Title: ZSCAN18, Zinc finger and SCAN domain-containing protein 18, Homo sapiens [Q8TBC5]

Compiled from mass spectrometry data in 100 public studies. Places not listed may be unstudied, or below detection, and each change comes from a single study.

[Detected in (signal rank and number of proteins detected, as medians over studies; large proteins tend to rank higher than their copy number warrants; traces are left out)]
right atrial appendage  rank 610 of 3900 (1 study)
IMR-90 cells  rank 1500 of 8100 (1 study)
Merkel cell carcinoma xenograft tumor (Homo sapiens with Mus musculus)  rank 2800 of 11000 (1 study)
pancreatic neuroendocrine neoplasm  rank 2300 of 7000 (1 study)
stem cell-derived islets  rank 2000 of 4700 (1 study)
cerebral organoids  rank 2400 of 6500 (2 studies, 2300 to 2500)
pancreas  rank 2400 of 6200 (1 study)
dentate gyrus  rank 2300 of 4900 (1 study)
hippocampus  rank 2500 of 5000 (2 studies, 1800 to 3100)
medulloblastoma  rank 3100 of 7700 (2 studies, 3000 to 3200)
medulloblastoma tumor  rank 3200 of 8300 (1 study)
pluripotent stem cell-derived neurons  rank 2300 of 4100 (1 study)
skin  rank 2000 of 3000 (1 study)
neurons  rank 2800 of 5800 (1 study)
cortical organoids  rank 2900 of 5500 (2 studies, 2800 to 3000)
neural progenitor cells  rank 3000 of 5700 (1 study)
MDA-MB-468 cells  rank 4200 of 11000 (1 study)
telencephalic organoids  rank 3100 of 5900 (1 study)
Mast97 cells  rank 3800 of 8700 (1 study)
MAST109 cells  rank 3800 of 8700 (1 study)
kidney organoids  rank 2400 of 3400 (1 study)
bronchial epithelial cells  rank 3000 of 5500 (1 study)
double-positive cells  rank 3100 of 5800 (1 study)
kidney tubular epithelial cells  rank 4100 of 9200 (1 study)
iPSC-derived neural cells  rank 3900 of 8300 (1 study)
pancreatic islets  rank 3100 of 5200 (2 studies, 1800 to 4400)
KCNR cells  rank 4100 of 8700 (1 study)
iPSC-derived midbrain dopaminergic neurons  rank 3600 of 6800 (2 studies, 2900 to 4300)
iPSC-derived retinal pigment epithelium  rank 3800 of 7600 (1 study)
CA1 region of hippocampus  rank 3400 of 5300 (1 study)
breast tumor  rank 3300 of 4900 (1 study)
mammary xenograft tumor (Homo sapiens with Mus musculus)  rank 4300 of 8100 (1 study)
iPSC-derived dopaminergic neurons  rank 4500 of 8800 (1 study)
induced neurons  rank 4300 of 8100 (2 studies, 3900 to 4800)
MDA-MB-231 cells  rank 4500 of 8200 (4 studies, 4200 to 6500)
OCI-Ly1 cells  rank 4500 of 7900 (1 study)
HEK293 cells  rank 4700 of 8700 (3 studies, 2100 to 5800)
Ewing sarcoma cells  rank 4300 of 7300 (1 study)
Flp-In T-REx 293 cells  rank 4600 of 8300 (1 study)
NB1 cells  rank 4200 of 6700 (1 study)
lentoid bodies  rank 5000 of 8700 (1 study)
LM2 cells  rank 4500 of 7100 (1 study)
prefrontal cortex  rank 5000 of 8500 (1 study)
Huh7 cells  rank 5700 of 11000 (1 study)
HEK293T cells  rank 4700 of 7200 (2 studies, 4500 to 4800)
T47D cells  rank 4600 of 6900 (1 study)
mobilized peripheral blood CD34+ cells  rank 5100 of 8300 (1 study)
BT-549 cells  rank 4700 of 7000 (1 study)
SH-SY5Y cells  rank 5400 of 9000 (4 studies, 3600 to 6000)
hESC-derived organoids  rank 4800 of 7200 (1 study)
iPSC-derived midbrain progenitor cells  rank 4700 of 6700 (1 study)
articular chondrocytes  rank 5000 of 7200 (1 study)
LS180 cells  rank 6100 of 11000 (1 study)
iPSC-derived astrocytes (Homo sapiens with JC polyomavirus)  rank 5100 of 7600 (1 study)
retinal pigment epithelium  rank 5000 of 7100 (1 study)
iPSC-derived neuronal cells  rank 5200 of 7600 (1 study)
induced pluripotent stem cells  rank 5600 of 8800 (2 studies, 5300 to 6000)
iPSC-derived cardiomyocytes  rank 5600 of 8500 (2 studies, 3800 to 7500)
NCI-H1975 cells  rank 5500 of 7900 (1 study)
T-REx-293 cells  rank 5900 of 8900 (1 study)
BT-20 cells  rank 5600 of 8100 (1 study)
NCI-H929 cells  rank 5800 of 8500 (1 study)
COR-L24 cells  rank 5900 of 8500 (1 study)
NCI-H660 cells  rank 6400 of 9500 (1 study)
prostate cancer cells  rank 6600 of 9600 (1 study)
HCT116 cells  rank 7500 of 11000 (1 study)

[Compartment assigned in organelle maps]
nucleus  NCI-H1568 cells, NCI-H1975 cells, NCI-H2009 cells, NCI-H727 cells
cytosol (UniProt gives nucleus)  Flp-In 293 cells, U2OS cells

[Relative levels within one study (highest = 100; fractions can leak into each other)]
soft tissue cancer cell lines 100, breast cancer cell lines 93, ovary cancer cell lines 84, thyroid cancer cells 79, down to stomach cancer cell lines 8
HCC1937 cells 100, HCC1187 cells 75, BT-549 cells 55, HCC70 cells 28, down to SK-BR-3 cells 18
T47D cells 100, HCC1143 cells 67, HCC38 cells 67, HCC1419 cells 66, down to MCF7 cells 27
HCC1937 cells 100, MDA-MB-468 cells 55, BT-549 cells 45, MDA-MB-231 cells 34, down to SUM185PE cells 18
COG-LL-402h cells 100, P12-ICHIKAWA cells 96, MOLT-14 cells 91, HPB-ALL cells 82, down to A3 cells 22

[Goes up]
cortical organoids (IDMA medium) vs undifferentiated iPSCs [10-week cortical organoids differentiated from human induced pluripotent stem cells vs human induced pluripotent stem cells (UCLiOO017-A-1 line)]: 3.9-fold (n=3)
14 days of differentiation (PBS) vs undifferentiated [human neural stem cells differentiated in culture for 14 days vs human neural stem cells in culture]: 1.9-fold (n=3)
embryoid bodies vs iPSCs [embryoid bodies differentiated from human hi12 iPSCs vs human hi12 induced pluripotent stem cells]: 2.1-fold (n=3)
embryoid body differentiation vs undifferentiated stem cells [embryoid bodies differentiated from human H9 embryonic stem cells vs human H9 embryonic stem cells]: 1.5-fold (n=3)
10 mM FAC with copper vs untreated [human Huh7 hepatoma cells]: 1.6-fold (n=4)
replicative senescent vs proliferative [total lysate of human IMR90 lung fibroblasts]: 1.6-fold (n=4)
Inflachromene (5 days) vs untreated [proliferative early-passage human IMR90 lung fibroblasts]: 1.9-fold (n=3)
DMAG-17 (3 days) vs untreated [proliferative early-passage human IMR90 lung fibroblasts]: 1.9-fold (n=3)
Ngn2-induced neurons (18 days) vs hiPSCs [human hiPSC-derived Ngn2-induced neurons vs human hiPSCs]: 8.2-fold (n=2)
FAM134C-GFP rescue vs double knockout without rescue [human H9 embryonic stem cell-derived induced neurons at day 12 of differentiation]: 1.3-fold (n=3)
day 7 of neuronal induction vs undifferentiated iPSCs [human iPSC-derived cells carrying doxycycline-inducible NGN2, cultured feeder-free]: 2.2-fold (n=3)
day 14 of neuronal induction vs undifferentiated iPSCs [human iPSC-derived cells carrying doxycycline-inducible NGN2, cultured feeder-free]: 2.4-fold (n=3)
iPSC 201B7 vs parental dermal fibroblasts [human induced pluripotent stem cells 201B7 vs human dermal fibroblasts HDF1388 in culture]: 2.3-fold (n=3)
day 60 vs day 5 of maturation, wild type [human iPSC-derived cardiomyocytes]: 3-fold (n=3)
day 10 of neuronal differentiation vs undifferentiated iPSCs [human KOLF2.1J iPSCs differentiated into neurons in culture]: 2.3-fold (n=5)
day 14 of neuronal differentiation vs undifferentiated iPSCs [human KOLF2.1J iPSCs differentiated into neurons in culture]: 1.6-fold (n=5)
HSV-1 (MOI 1, 5 days) vs mock infection [human iPSC-derived (KOLF2.1J) neurons differentiated for 21 days]: 1.8-fold (n=3)
day 4 of differentiation vs day 0 iPSCs [human Ff-I01 iPSCs differentiated into hepatocyte-like cells in 2D culture]: 2-fold (n=2)
day 7 of differentiation vs day 0 iPSCs [human Ff-I01 iPSCs differentiated into hepatocyte-like cells in 2D culture]: 1.9-fold (n=3)
differentiation day 1 (24 h) vs proliferating myoblasts (day -1) [immortalized human KM155C25 skeletal muscle satellite cells]: 1.3-fold (n=3)
differentiation day 2 (48 h) vs proliferating myoblasts (day -1) [immortalized human KM155C25 skeletal muscle satellite cells]: 1.4-fold (n=3)
differentiation day 3 (72 h) vs proliferating myoblasts (day -1) [immortalized human KM155C25 skeletal muscle satellite cells]: 1.6-fold (n=3)
differentiation day 4 (96 h) vs proliferating myoblasts (day -1) [immortalized human KM155C25 skeletal muscle satellite cells]: 1.8-fold (n=3)
palbociclib (7 days) vs DMSO, in serum-containing medium [human MDA-MB-231 breast cancer cells]: 1.6-fold (n=2)
ALKAL2 with lorlatinib vs ALKAL2 alone, 24 h [human NB1 neuroblastoma cells]: 1.6-fold (n=2)
5 uM brequinar (24 h) vs DMSO [human PaTu-8988T pancreatic cancer cells]: 1.6-fold (n=3)
day 3 vs day 0 of neuronal induction, 2D culture [human ReNcell neural stem cells differentiated into neurons]: 3.2-fold (n=2)
day 8 vs day 0 of neuronal induction, 2D culture [human ReNcell neural stem cells differentiated into neurons]: 3.4-fold (n=2)
day 18 vs day 0 of neuronal induction, 2D culture [human ReNcell neural stem cells differentiated into neurons]: 2.2-fold (n=2)
day 3 vs day 0 of neuronal induction, 3D culture [human ReNcell neural stem cells differentiated into neurons]: 1.8-fold (n=2)
differentiated vs undifferentiated, wild type [human SH-SY5Y neuroblastoma cells]: 4.1-fold (n=3)
aging vs control [human WI-38 fibroblast cells]: 2.2-fold

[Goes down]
EBV infection (4 days) vs uninfected [primary B cells isolated from human peripheral blood and cultured]: 1.9-fold (n=3)
EBV infection (7 days) vs uninfected [primary B cells isolated from human peripheral blood and cultured]: 1.7-fold (n=3)
EBV infection (14 days) vs uninfected [primary B cells isolated from human peripheral blood and cultured]: 1.7-fold (n=3)
SARS-CoV infection vs mock, both vehicle-treated [primary normal human bronchial epithelial cells (NHBE) grown in culture]: 2.7-fold (n=6)
SARS-CoV-2 infection vs mock, both vehicle-treated [primary normal human bronchial epithelial cells (NHBE) grown in culture]: 9.9-fold (n=6)
hypoxia (1% O2, 48 h) then 5-day normoxic recovery vs normoxia at day 25 [iPSC-derived kidney organoids at day 25 of differentiation]: 1.7-fold (n=4)
Plasmax vs DMEM culture medium [human MDA-MB-231BR breast cancer cells]: quantified only in DMEM (n=3)
KANSL2 overexpression vs empty-vector control [human NCI-H929 multiple myeloma cells]: 1.5-fold (n=4)
day 59 duct-like organoids vs day 13 pancreatic progenitors [pancreatic cells differentiated in vitro from human embryonic stem cell line HUES8]: 1.3-fold (n=3)
signet ring carcinoma cells vs non-cancerous epithelial cells [laser-microdissected cells from formalin-fixed prostate tissue of a patient with signet ring cell carcinoma]: 1.8-fold (n=3)

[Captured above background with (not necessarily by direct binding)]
BirA*-TLK2 pull-down vs BirA* alone [streptavidin pull-downs of biotinylated proteins from human AD-293 cells transiently expressing BirA* fusions, grown with biotin]: 3.6-fold (n=9)
BirA*-FTO pull-down vs NLS-BirA* [streptavidin BioID pull-downs from human HEK293 T-REx Flp-In cells]: 2.4-fold (n=4)
METTL3-BirA* (C-terminal) pull-down vs BirA* alone [streptavidin BioID pull-downs from human HEK293 T-REx Flp-In cells]: 2-fold (n=4)
BirA*-METTL3 (N-terminal) pull-down vs BirA* alone [streptavidin BioID pull-downs from human HEK293 T-REx Flp-In cells]: 2.5-fold (n=4)
BirA*-METTL3 (N-terminal) pull-down vs NLS-BirA* [streptavidin BioID pull-downs from human HEK293 T-REx Flp-In cells]: 2.2-fold (n=4)
NS5 BioID vs negative control [BioID proximity-labelled proteins from human T-REx HEK293 cells]: 4.8-fold (n=4)
TurboID-TAp53β pull-down vs TurboID alone [streptavidin pull-downs from human U2OS Flp-In T-REx cells expressing TurboID fusions, induced with tetracycline for 24 h]: quantified only in TAp53β (n=3)

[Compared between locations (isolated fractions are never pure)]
FOXJ1-positive vs FOXJ1-negative epithelium [laser-microdissected epithelial cells from human fallopian tube lesions and high-grade serous carcinoma]: 1.9-fold higher (n=25)